# OXCT1, Succinyl-CoA:3-ketoacid coenzyme A transferase 1, mitochondrial, Homo sapiens (entries 1 to 255 of 1021)

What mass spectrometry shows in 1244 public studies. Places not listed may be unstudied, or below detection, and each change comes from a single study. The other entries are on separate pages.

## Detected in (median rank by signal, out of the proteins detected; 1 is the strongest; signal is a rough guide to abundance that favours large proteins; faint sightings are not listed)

- hippocampal graft (Homo sapiens with Mus musculus) — no. 130 of 7600 (1 study)
- right atrium — no. 120 of 5200 (2 studies, 95 to 140)
- CA1 region of hippocampus — no. 120 of 5300 (1 study)
- left ventricle — no. 120 of 5000 (5 studies, 92 to 220)
- entorhinal cortex — no. 130 of 4800 (1 study)
- left atrium — no. 140 of 5300 (1 study)
- perirhinal cortex — no. 140 of 4900 (1 study)
- heart left ventricle — no. 120 of 3100 (5 studies, 100 to 180)
- Merkel cell carcinoma xenograft tumor (Homo sapiens with Mus musculus) — no. 250 of 11000 (1 study)
- middle temporal gyrus — no. 140 of 3200 (1 study)
- interventricular septum — no. 180 of 5400 (1 study)
- sensorimotor cortex — no. 160 of 3200 (1 study)
- hippocampus — no. 180 of 4100 (4 studies, 130 to 290)
- cerebral cortex — no. 210 of 5500 (5 studies, 130 to 770)
- PEO1 cells — no. 230 of 6300 (1 study)
- dorsolateral prefrontal cortex — no. 160 of 2800 (1 study)
- retinal pigment epithelium — no. 250 of 7100 (1 study)
- right ventricle myocardium — no. 160 of 2600 (1 study)
- LP-1 cells — no. 310 of 8100 (1 study)
- heart — no. 180 of 2800 (5 studies, 150 to 520)
- prefrontal cortex — no. 150 of 1600 (3 studies, 78 to 280)
- LM3 cells — no. 270 of 5300 (1 study)
- proximal tubular epithelial cells — no. 290 of 6400 (1 study)
- cervical squamous cell carcinoma cells — no. 300 of 6300 (1 study)
- left ventricle myocardium — no. 190 of 2700 (3 studies, 85 to 230)
- cerebellum — no. 240 of 3700 (5 studies, 120 to 390)
- temporal artery — no. 260 of 4200 (1 study)
- KM12C cells — no. 330 of 6800 (1 study)
- myospheres — no. 200 of 2500 (1 study)
- N/TERT-1 keratinocytes — no. 340 of 6900 (1 study)
- valve interstitial cells — no. 360 of 7600 (1 study)
- premotor cortex — no. 250 of 3700 (1 study)
- occipital artery — no. 270 of 4200 (1 study)
- MKL-1 cells (Homo sapiens with Merkel cell polyomavirus) — no. 260 of 3900 (1 study)
- kidney tubulointerstitium — no. 350 of 6800 (1 study)
- renal proximal tubular epithelial cells — no. 370 of 7500 (1 study)
- SaOS-2 cells — no. 320 of 5400 (2 studies, 260 to 380)
- osteosarcoma cells — no. 370 of 7100 (1 study)
- frontal cortex — no. 260 of 3500 (6 studies, 120 to 320)
- LNCaP cells — no. 310 of 5000 (8 studies, middle half 270 to 570)
- AMO-1 cells — no. 280 of 3900 (2 studies, 170 to 400)
- renal proximal tubular epithelial cells (Homo sapiens with BK polyomavirus) — no. 400 of 7500 (1 study)
- BT-20 cells — no. 370 of 6000 (2 studies, 220 to 510)
- WaGa cells (Homo sapiens with Merkel cell polyomavirus) — no. 310 of 4200 (1 study)
- motor cortex — no. 260 of 3000 (1 study)
- brain — no. 320 of 4300 (6 studies, 140 to 420)
- temporal cortex — no. 340 of 4800 (2 studies, 250 to 420)
- urothelial cells — no. 420 of 7500 (1 study)
- Hs 578T cells — no. 370 of 5800 (1 study)
- NALM-6 cells — no. 450 of 8100 (1 study)
- amygdala — no. 210 of 1700 (1 study)
- NCI-H660 cells — no. 500 of 9500 (1 study)
- HCA2 fibroblasts — no. 230 of 2000 (1 study)
- urothelial cells (Homo sapiens with BK polyomavirus) — no. 440 of 7500 (1 study)
- T2 cells — no. 350 of 4700 (1 study)
- iPSC-derived retinal pigment epithelium — no. 470 of 7600 (1 study)
- JJN-3 cells — no. 500 of 8400 (1 study)
- cardiac microtissue — no. 310 of 3300 (1 study)
- MOLT-4 cells — no. 410 of 5600 (2 studies, 220 to 600)
- stem cell-derived cardiomyocyte aggregates — no. 350 of 4000 (1 study)
- meninges — no. 270 of 2400 (1 study)
- VCaP cells — no. 460 of 7100 (1 study)
- temporal lobe — no. 340 of 3800 (1 study)
- kidney cortex — no. 390 of 4600 (2 studies, 270 to 500)
- right atrial appendage — no. 360 of 3900 (1 study)
- dentate gyrus — no. 400 of 4900 (1 study)
- UPMM2 cells — no. 310 of 3000 (1 study)
- pericytes — no. 460 of 6500 (1 study)
- osteoblasts — no. 490 of 7100 (1 study)
- olfactory bulb — no. 320 of 3000 (2 studies, 250 to 400)
- pancreatic cancer cells — no. 470 of 6300 (3 studies, 460 to 2300)
- adipocytes — no. 370 of 3700 (2 studies, 180 to 550)
- PeTa cells — no. 370 of 3700 (1 study)
- urothelial tumor cells — no. 370 of 3700 (1 study)
- KMS-34 cells — no. 420 of 4700 (1 study)
- cerebellar cortex — no. 240 of 1500 (1 study)
- skin-derived mast cells — no. 390 of 4100 (1 study)
- myocardium — no. 330 of 2800 (1 study)
- SiHa cells (Homo sapiens with Human papillomavirus type 16) — no. 390 of 3900 (1 study)
- LX-2 cells — no. 540 of 7300 (2 studies, 300 to 770)
- parietal cortex — no. 390 of 3700 (1 study)
- occipital cortex — no. 390 of 3800 (1 study)
- Flp-In T-REx 293 cells — no. 590 of 8300 (1 study)
- LS180 cells — no. 680 of 11000 (1 study)
- substantia nigra — no. 370 of 3200 (4 studies, 160 to 610)
- differentiated neural progenitor cells — no. 500 of 5900 (1 study)
- RKO cells — no. 490 of 5600 (8 studies, middle half 390 to 680)
- PL-21 cells — no. 500 of 5700 (1 study)
- KYSE-270 cells — no. 600 of 8300 (1 study)
- OPM-2 cells — no. 600 of 8100 (1 study)
- OMM2.3 cells — no. 380 of 3300 (1 study)
- HBLAK cells — no. 330 of 2400 (1 study)
- thoracic aorta — no. 560 of 6800 (1 study)
- lymphoblastoid cells — no. 400 of 3600 (2 studies, 400 to 410)
- lymphoma cell lines — no. 650 of 9100 (1 study)
- OECM-1 cells — no. 560 of 6700 (1 study)
- MCF7-TR cells — no. 390 of 3100 (1 study)
- sperm — no. 350 of 2600 (9 studies, middle half 280 to 390)
- KM12SM cells — no. 570 of 6700 (1 study)
- synovial membrane — no. 580 of 7000 (1 study)
- giant cell tumor of bone cells — no. 590 of 7000 (1 study)
- OCI-Ly1 cells — no. 640 of 7900 (1 study)
- GP2d cells — no. 570 of 6200 (1 study)
- cortical organoids — no. 510 of 4900 (4 studies, 360 to 620)
- induced neurons — no. 570 of 5900 (5 studies, 400 to 1500)
- CD4+ CAR-T cells — no. 530 of 5100 (1 study)
- SNU-C5 cells (Homo sapiens with Escherichia coli) — no. 720 of 9100 (1 study)
- iPSC-derived cardioids — no. 510 of 4600 (1 study)
- SF188 cells — no. 400 of 2800 (1 study)
- bone marrow stromal stem cells — no. 460 of 3700 (1 study)
- KURAMOCHI cells — no. 540 of 5100 (1 study)
- 1BR3-hTERT cells — no. 660 of 7400 (1 study)
- OMM2.5 cells — no. 450 of 3400 (1 study)
- CD8+ CAR-T cells — no. 620 of 6400 (1 study)
- VM-Cub-1 cells — no. 380 of 2400 (1 study)
- craniopharyngioma — no. 470 of 3600 (1 study)
- astrocytes (Homo sapiens with Human immunodeficiency virus 1 with Severe acute respiratory syndrome coronavirus 2) — no. 590 of 5600 (1 study)
- pancreatic neuroendocrine neoplasm — no. 660 of 7000 (1 study)
- internal thoracic artery endothelial cells — no. 430 of 3000 (1 study)
- iPSC-derived neural cells — no. 720 of 8300 (1 study)
- H4 neuroglioma cells — no. 470 of 3500 (1 study)
- tumor — no. 630 of 6200 (1 study)
- SNU-C5 cells — no. 720 of 8000 (1 study)
- pericytes (Homo sapiens with Severe acute respiratory syndrome coronavirus 2) — no. 650 of 6500 (1 study)
- midbrain organoids — no. 530 of 4400 (2 studies, 480 to 580)
- brainstem — no. 510 of 4000 (1 study)
- OCI-AML3 cells — no. 530 of 4300 (3 studies, 430 to 640)
- pericytes (Homo sapiens with Human immunodeficiency virus 1 with Severe acute respiratory syndrome coronavirus 2) — no. 650 of 6500 (1 study)
- PLB-985 cells — no. 620 of 5900 (1 study)
- chronic lymphocytic leukemia cells — no. 500 of 3800 (3 studies, 490 to 680)
- iris — no. 430 of 2800 (1 study)
- cardiac organoids — no. 580 of 5000 (2 studies, 420 to 730)
- KM12L4a cells — no. 610 of 5600 (1 study)
- diffuse intrinsic pontine glioma cells — no. 420 of 2600 (1 study)
- iPSC-derived midbrain dopaminergic neurons — no. 670 of 6800 (2 studies, 310 to 1000)
- SiHa cells — no. 310 of 1400 (1 study)
- cancer-associated fibroblasts — no. 670 of 6700 (2 studies, 570 to 780)
- retina — no. 530 of 4100 (2 studies, 470 to 580)
- B cells — no. 450 of 2900 (3 studies, 390 to 620)
- prostate cancer cells — no. 700 of 7100 (3 studies, 380 to 880)
- PSN1 cells — no. 790 of 8900 (1 study)
- RERF-LC-KJ cells — no. 480 of 3300 (1 study)
- iPSC-derived dopaminergic neurons — no. 780 of 8800 (1 study)
- cortical neurons — no. 390 of 2200 (1 study)
- UPMM3 cells — no. 480 of 3200 (1 study)
- bone marrow plasma cells — no. 530 of 3900 (1 study)
- MDA-MB-468 cells — no. 660 of 6200 (4 studies, 570 to 1200)
- testis — no. 650 of 5700 (1 study)
- T-REx-293 cells — no. 720 of 7100 (2 studies, 520 to 920)
- OV231 cells — no. 730 of 7200 (1 study)
- medulla oblongata — no. 470 of 2900 (1 study)
- prostate tumor orthograft (Homo sapiens with Mus musculus) — no. 470 of 3000 (1 study)
- iPSC-derived neurons — no. 710 of 6800 (6 studies, 450 to 3400)
- DKFZ-BT66 cells — no. 660 of 5700 (1 study)
- B-ALL cells — no. 380 of 1800 (1 study)
- nasal mucosa — no. 560 of 4000 (1 study)
- astrocytes (Homo sapiens with Severe acute respiratory syndrome coronavirus 2) — no. 660 of 5600 (1 study)
- RH36 cells — no. 580 of 4300 (1 study)
- iPSC-derived cardiomyocytes — no. 690 of 6000 (7 studies, 220 to 2100)
- MEG-01 cells — no. 770 of 7300 (2 studies, 630 to 900)
- 143B cells — no. 600 of 4500 (1 study)
- synovial fibroblasts — no. 700 of 6000 (1 study)
- CD34+ hematopoietic stem/progenitor cells — no. 750 of 7000 (1 study)
- NCI-H292 cells — no. 410 of 2000 (1 study)
- memory T cells — no. 670 of 5500 (1 study)
- skin tumor — no. 750 of 6500 (1 study)
- cultured cancer cells — no. 850 of 8300 (1 study)
- RC-K8 cells — no. 820 of 7800 (1 study)
- CD4+CCR6+ T cells — no. 660 of 5000 (1 study)
- HEK293 Flp-In cells — no. 860 of 8400 (1 study)
- MRC-5 cells — no. 720 of 5900 (1 study)
- SIG-M5 cells — no. 720 of 5800 (1 study)
- urothelial tumoroids — no. 580 of 3800 (1 study)
- bladder cancer cell lines — no. 660 of 4900 (1 study)
- BT-474 cells — no. 730 of 5800 (4 studies, 140 to 1700)
- SD-1 cells — no. 720 of 5700 (1 study)
- CuFi-5 cells — no. 590 of 3700 (1 study)
- endothelial cells — no. 640 of 4300 (1 study)
- glioblastoma tumor — no. 540 of 3100 (1 study)
- white matter — no. 440 of 2000 (6 studies, 92 to 620)
- kidney — no. 540 of 3100 (8 studies, middle half 490 to 870)
- mitral valve — no. 540 of 3000 (1 study)
- fibroblasts (Homo sapiens with Human betaherpesvirus 5) — no. 820 of 6900 (1 study)
- visceral adipose tissue — no. 470 of 2300 (3 studies, 410 to 650)
- KBM-7 cells — no. 860 of 7500 (1 study)
- LNCaP AI cells — no. 820 of 6700 (1 study)
- MRC-5 cells (Homo sapiens with Simian adenovirus Y25 with Severe acute respiratory syndrome coronavirus 2) — no. 770 of 5900 (1 study)
- iPSC-derived astrocytes (Homo sapiens with JC polyomavirus) — no. 870 of 7600 (1 study)
- skeletal muscle myotubes — no. 590 of 3400 (2 studies, 270 to 900)
- HaCaT cells (Homo sapiens with Human alphaherpesvirus 1) — no. 760 of 5800 (1 study)
- Jurkat cells — no. 780 of 5900 (18 studies, middle half 550 to 1100)
- iPSC-derived astrocytes — no. 840 of 6800 (4 studies, 340 to 1900)
- RS4;11 cells — no. 780 of 5800 (1 study)
- HMy2.C1R cells — no. 910 of 7700 (1 study)
- pluripotent stem cells — no. 780 of 5600 (1 study)
- SK-MEL-28 cells — no. 870 of 7000 (2 studies, 850 to 900)
- HFFF-TERT fibroblasts (Homo sapiens with Human betaherpesvirus 5) — no. 880 of 7000 (2 studies, 730 to 1000)
- CD4+ T cells — no. 760 of 5200 (4 studies, 580 to 920)
- cancer cell lines — no. 880 of 6900 (2 studies, 800 to 970)
- SUM159PT cells — no. 790 of 5600 (6 studies, 310 to 1100)
- naive T cells — no. 790 of 5400 (1 study)
- iPSC-derived neuronal cells — no. 940 of 7600 (1 study)
- endometrium — no. 680 of 4000 (1 study)
- MM.1S cells — no. 800 of 5400 (7 studies, 560 to 1300)
- KG-1a cells — no. 840 of 6000 (1 study)
- D283 Med cells — no. 1100 of 9600 (1 study)
- AML cells — no. 830 of 5800 (4 studies, 320 to 1300)
- outer annulus fibrosus — no. 420 of 1500 (1 study)
- GSC456 glioblastoma stem cells — no. 920 of 7000 (1 study)
- prostate tumor xenograft — no. 420 of 1500 (1 study)
- T cells — no. 670 of 3700 (7 studies, 230 to 1000)
- mobilized peripheral blood CD34+ cells — no. 1000 of 8300 (1 study)
- 92-1 cells — no. 610 of 2900 (1 study)
- MD55A3 cells — no. 980 of 7700 (1 study)
- foreskin fibroblasts — no. 800 of 5100 (2 studies, 750 to 860)
- NCI-H929 cells — no. 1000 of 8500 (1 study)
- HAP1 cells — no. 950 of 7100 (11 studies, middle half 740 to 1200)
- subcutaneous adipose tissue — no. 630 of 3100 (4 studies, 490 to 2100)
- CD34+ bone marrow cells — no. 730 of 4100 (1 study)
- muscle-tendon tissue — no. 630 of 3000 (1 study)
- HSMM-C3 cells — no. 740 of 4100 (1 study)
- H292 cells — no. 480 of 1700 (1 study)
- BT12 cells — no. 570 of 2400 (1 study)
- Ewing sarcoma xenograft tumors (Homo sapiens with Mus musculus) — no. 880 of 5600 (1 study)
- MDA-MB-435 cells — no. 530 of 2000 (1 study)
- glioblastoma stem cells — no. 640 of 2900 (2 studies, 350 to 940)
- SKM-1 cells — no. 920 of 6000 (1 study)
- SW620 cells — no. 840 of 5000 (6 studies, 680 to 1200)
- HEL92.1.7 cells — no. 910 of 5800 (1 study)
- neurons — no. 910 of 5800 (1 study)
- HFFF2 cells — no. 990 of 6700 (1 study)
- embryoid bodies — no. 1000 of 7200 (1 study)
- NB1 cells — no. 1100 of 8300 (2 studies, 280 to 1900)
- bone marrow mesenchymal stem cells — no. 770 of 4000 (3 studies, 570 to 870)
- cultured breast cell line — no. 1000 of 6900 (1 study)
- high-grade glioma — no. 720 of 3500 (2 studies, 430 to 1000)
- SeAx cells — no. 720 of 3500 (1 study)
- MEL202 R625G-DEG cells — no. 1100 of 7900 (1 study)
- LGG275 astrocytoma cells — no. 890 of 5300 (1 study)
- BPH1 cells — no. 490 of 1600 (1 study)
- T-ALL cells — no. 850 of 4800 (2 studies, 670 to 1000)
- Tig120 fibroblasts — no. 720 of 3500 (1 study)
- BxPC-3 cells — no. 720 of 3300 (3 studies, 710 to 950)
- podocytes — no. 640 of 2700 (2 studies, 430 to 850)
- T24 cells — no. 940 of 5700 (3 studies, 580 to 2300)
- CHME3 cells — no. 760 of 3800 (1 study)
- Ishikawa cells — no. 920 of 5400 (2 studies, 650 to 1200)
- RPMI-8226 cells — no. 870 of 4900 (3 studies, 480 to 1100)
- thyroid gland — no. 800 of 4100 (2 studies, 760 to 850)
- breast — no. 820 of 4200 (4 studies, 720 to 2800)
- thyroid — no. 570 of 2000 (2 studies, 320 to 820)
- HL-60 cells — no. 860 of 4600 (6 studies, 440 to 1300)
- colon submucosa/wall — no. 700 of 3000 (1 study)
- iPSC-derived cardiac cells — no. 1000 of 6800 (1 study)
- SUIT-2.028 cells — no. 530 of 1700 (1 study)